## LOC100811385 Polyadenylate-binding protein in Glycine max

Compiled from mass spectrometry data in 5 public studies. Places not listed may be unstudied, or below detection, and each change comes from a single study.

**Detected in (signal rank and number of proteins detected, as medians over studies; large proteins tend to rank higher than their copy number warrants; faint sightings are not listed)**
- root [#500 of 5500 (1 study)]
- radicle [#420 of 3100 (1 study)]
- alternative protein food [#1200 of 4300 (1 study)]
- leaf [#1500 of 7200 (1 study)]
- seed [#1200 of 3500 (1 study)]